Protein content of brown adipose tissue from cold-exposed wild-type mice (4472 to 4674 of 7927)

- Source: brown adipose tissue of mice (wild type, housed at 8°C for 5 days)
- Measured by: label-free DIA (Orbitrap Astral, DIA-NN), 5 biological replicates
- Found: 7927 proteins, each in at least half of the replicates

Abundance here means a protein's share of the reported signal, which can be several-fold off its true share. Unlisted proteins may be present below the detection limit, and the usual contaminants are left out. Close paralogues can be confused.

4472. Cggbp1 — 3.2 ppm
4473. Ppp2r5b — 3.2 ppm
4474. Szrd1 — 3.2 ppm
4475. Ranbp10 — 3.2 ppm
4476. Rnf141 — 3.2 ppm
4477. Fam241a — 3.2 ppm
4478. Tp53rkb — 3.2 ppm
4479. Ppan — 3.2 ppm
4480. Dpcd — 3.2 ppm
4481. Uqcc4 — 3.2 ppm
4482. Exosc9 — 3.2 ppm
4483. Tarbp2 — 3.2 ppm
4484. Dgke — 3.2 ppm
4485. Ppig — 3.2 ppm
4486. Pde6d — 3.2 ppm
4487. Rtn2 — 3.2 ppm
4488. Pip5k1a — 3.2 ppm
4489. Bmp8b — 3.2 ppm
4490. Daam1 — 3.2 ppm
4491. Alcam — 3.2 ppm
4492. Eif4e3 — 3.2 ppm
4493. Hycc1 — 3.2 ppm
4494. Dcun1d2 — 3.2 ppm
4495. Kif3a — 3.2 ppm
4496. Kbtbd2 — 3.2 ppm
4497. Kcmf1 — 3.2 ppm
4498. Cul7 — 3.1 ppm
4499. Arg1 — 3.1 ppm
4500. Dpy19l1 — 3.1 ppm
4501. Gm2a — 3.1 ppm
4502. Calcoco1 — 3.1 ppm
4503. Arhgef17 — 3.1 ppm
4504. Fndc3b — 3.1 ppm
4505. Ubqln2 — 3.1 ppm
4506. Antxr2 — 3.1 ppm
4507. Epha2 — 3.1 ppm
4508. Naa30 — 3.1 ppm
4509. Aktip — 3.1 ppm
4510. Myo5a — 3.1 ppm
4511. Anapc2 — 3.1 ppm
4512. Papss1 — 3.1 ppm
4513. Cd209d — 3.1 ppm
4514. Ipo11 — 3.1 ppm
4515. Angel2 — 3.1 ppm
4516. Alkbh5 — 3.1 ppm
4517. Papola — 3.1 ppm
4518. Selenof — 3.1 ppm
4519. Maco1 — 3.1 ppm
4520. Ubr2 — 3.1 ppm
4521. Parp4 — 3.1 ppm
4522. Plbd2 — 3.1 ppm
4523. Gtf2f1 — 3.1 ppm
4524. Nufip2 — 3.1 ppm
4525. Mtarc1 — 3.1 ppm
4526. Ncbp2 — 3.1 ppm
4527. Mms19 — 3.1 ppm
4528. Zswim8 — 3.1 ppm
4529. COA4 — 3.1 ppm, detected in 3 of 5
4530. Smoc1 — 3.1 ppm
4531. Sympk — 3.1 ppm
4532. Elmo2 — 3.1 ppm
4533. Tspan15 — 3.1 ppm
4534. Peg3 — 3.1 ppm, detected in 3 of 5
4535. Trex1 — 3 ppm
4536. Kctd10 — 3 ppm
4537. Golga1 — 3 ppm
4538. Prps2 — 3 ppm
4539. Hikeshi — 3 ppm
4540. Ncor2 — 3 ppm
4541. Ncoa5 — 3 ppm
4542. Gne — 3 ppm
4543. Ldlrap1 — 3 ppm
4544. Tra2a — 3 ppm
4545. Aph1a — 3 ppm
4546. Pfdn6 — 3 ppm
4547. Plxna2 — 3 ppm
4548. Arid1a — 3 ppm
4549. Q80WR5 – UPF0688 protein C1orf174 homolog — 3 ppm
4550. Atp23 — 3 ppm
4551. Gfod1 — 3 ppm
4552. Tle3 — 3 ppm
4553. Cd74 — 3 ppm
4554. Pde4a — 3 ppm
4555. Pdpk1 — 3 ppm
4556. Ampd2 — 3 ppm
4557. Tes — 3 ppm
4558. Polrmt — 3 ppm
4559. Pbld1 — 3 ppm
4560. Ccm2 — 3 ppm
4561. Pef1 — 3 ppm
4562. Emilin2 — 3 ppm
4563. Zpr1 — 3 ppm
4564. Ric8a — 3 ppm
4565. Ppp4r1 — 3 ppm
4566. Cdip1 — 3 ppm, detected in 4 of 5
4567. Dcaf7 — 3 ppm
4568. Cbl — 3 ppm
4569. Fam50a — 2.9 ppm
4570. Myh2 — 2.9 ppm, detected in 3 of 5
4571. Faim — 2.9 ppm
4572. Pmm1 — 2.9 ppm
4573. Gypc — 2.9 ppm
4574. Tmem53 — 2.9 ppm
4575. Casp1 — 2.9 ppm
4576. Qpctl — 2.9 ppm
4577. Ccnh — 2.9 ppm
4578. Rcc1l — 2.9 ppm
4579. Atg2a — 2.9 ppm
4580. Ppp4r2 — 2.9 ppm
4581. Bsdc1 — 2.9 ppm
4582. Stard5 — 2.9 ppm
4583. Brix1 — 2.9 ppm
4584. Phyhd1 — 2.9 ppm
4585. Atrx — 2.9 ppm
4586. Sin3a — 2.9 ppm
4587. Tex2 — 2.9 ppm
4588. Zfand6 — 2.9 ppm
4589. Arfip2 — 2.9 ppm
4590. Anapc1 — 2.9 ppm
4591. Pdcd4 — 2.9 ppm
4592. Bmp2k — 2.9 ppm
4593. Tprkb — 2.9 ppm
4594. Thoc6 — 2.9 ppm
4595. Gnpnat1 — 2.9 ppm
4596. Uck2 — 2.9 ppm
4597. Nrip2 — 2.9 ppm
4598. Fhip2a — 2.8 ppm
4599. Fhit — 2.8 ppm
4600. Vezt — 2.8 ppm
4601. Rabgef1 — 2.8 ppm
4602. Spag7 — 2.8 ppm
4603. Myoz1 — 2.8 ppm, detected in 4 of 5
4604. Rcn3 — 2.8 ppm
4605. Tyw1 — 2.8 ppm
4606. Rbm22 — 2.8 ppm
4607. Pip4p2 — 2.8 ppm
4608. Usp48 — 2.8 ppm
4609. Stat2 — 2.8 ppm
4610. Anks1a — 2.8 ppm
4611. Cgrrf1 — 2.8 ppm
4612. Rint1 — 2.8 ppm
4613. Chmp2b — 2.8 ppm
4614. Eml4 — 2.8 ppm
4615. Washc2 — 2.8 ppm
4616. Smcr8 — 2.8 ppm
4617. Mpeg1 — 2.8 ppm
4618. Amfr — 2.8 ppm
4619. Pacs2 — 2.8 ppm
4620. Arhgap31 — 2.8 ppm
4621. Slc9a6 — 2.8 ppm
4622. Add2 — 2.8 ppm
4623. Zng1 — 2.8 ppm
4624. Dnajb2 — 2.8 ppm
4625. Heatr5a — 2.8 ppm
4626. Bag1 — 2.8 ppm
4627. Slc43a2 — 2.8 ppm
4628. Sdc4 — 2.8 ppm
4629. Trpv2 — 2.8 ppm
4630. Usp39 — 2.8 ppm
4631. Flt4 — 2.8 ppm
4632. Pld3 — 2.8 ppm
4633. Pigu — 2.8 ppm
4634. Mov10 — 2.8 ppm
4635. Fkbp11 — 2.8 ppm
4636. Mepce — 2.8 ppm
4637. Cpd — 2.8 ppm
4638. Prkcd — 2.8 ppm
4639. Tbc1d5 — 2.8 ppm
4640. Abcd4 — 2.8 ppm
4641. Alg1 — 2.8 ppm
4642. Thoc3 — 2.8 ppm
4643. Cadm3 — 2.8 ppm
4644. Cnep1r1 — 2.8 ppm
4645. Pdp1 — 2.8 ppm
4646. Kifap3 — 2.8 ppm
4647. Rhbdf2 — 2.8 ppm
4648. Ppp4r3a — 2.7 ppm
4649. Ddc — 2.7 ppm
4650. Polb — 2.7 ppm
4651. Ankib1 — 2.7 ppm
4652. Cox11 — 2.7 ppm
4653. Ppp1r18 — 2.7 ppm
4654. Zdhhc5 — 2.7 ppm
4655. Mcl1 — 2.7 ppm
4656. Ifi30 — 2.7 ppm
4657. Gulp1 — 2.7 ppm
4658. Ddx27 — 2.7 ppm
4659. Man1a1 — 2.7 ppm
4660. Fcsk — 2.7 ppm
4661. Rrp1 — 2.7 ppm
4662. Cadm4 — 2.7 ppm
4663. Mtmr1 — 2.7 ppm
4664. Pxmp2 — 2.7 ppm
4665. Esrra — 2.7 ppm
4666. Egflam — 2.7 ppm
4667. Pcyox1l — 2.7 ppm
4668. Cdc42ep4 — 2.7 ppm
4669. Sf3b4 — 2.7 ppm
4670. Parp12 — 2.7 ppm
4671. Klhdc4 — 2.7 ppm
4672. Mitf — 2.7 ppm
4673. Far1 — 2.7 ppm
4674. Cpsf3 — 2.7 ppm